Os02g0690800, Os02g0690800 protein in Oryza sativa

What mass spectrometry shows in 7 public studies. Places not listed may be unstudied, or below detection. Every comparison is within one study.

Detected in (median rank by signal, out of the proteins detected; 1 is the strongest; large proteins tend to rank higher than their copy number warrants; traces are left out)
- seed: #560 of 6000 (1 study)
- shoot (Oryza sativa with Rhizoctonia solani): #610 of 4300 (1 study)
- leaf: #820 of 7700 (4 studies, 370 to 1200)
- shoot: #700 of 4300 (1 study)
- seedling: #750 of 4200 (1 study)
- cultured cells: #560 of 1900 (1 study)